## aurkb-a, Aurora kinase B-A in Xenopus laevis

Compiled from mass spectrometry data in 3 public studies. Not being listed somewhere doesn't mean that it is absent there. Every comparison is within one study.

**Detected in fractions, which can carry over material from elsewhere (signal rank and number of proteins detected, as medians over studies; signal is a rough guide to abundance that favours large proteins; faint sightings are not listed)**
egg extract, chromatin: rank 33 of 1100 (3 studies, 24 to 59)

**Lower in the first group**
UV-C irradiated DNA vs untreated DNA [sperm chromatin re-isolated from Xenopus laevis egg extract]: 2.8x (n=4)

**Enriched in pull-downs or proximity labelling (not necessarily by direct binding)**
SCAI-N antibody pull-down vs control IgG [antibody pull-downs from Xenopus laevis egg extract]: 3x (n=4)